**PA14_72500, DUF2782 domain-containing protein, Pseudomonas aeruginosa [A0A0H2ZJS5]**

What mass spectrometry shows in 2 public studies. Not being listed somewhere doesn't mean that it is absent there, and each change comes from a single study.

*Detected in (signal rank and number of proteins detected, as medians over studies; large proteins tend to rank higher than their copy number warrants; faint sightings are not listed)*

- cultured cells | #2100 of 4400 (1 study)

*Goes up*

- 6 h vs 1 h of growth — Pseudomonas aeruginosa PA14 liquid cultures — 3.7-fold (n=4)
- 10 h vs 1 h of growth — Pseudomonas aeruginosa PA14 liquid cultures — 3.7-fold (n=4)

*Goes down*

- nutrient-replete growth vs 48 h nitrogen starvation — Pseudomonas aeruginosa UCBPP-PA14 cells in MOPS minimal medium — 3.3-fold (n=4)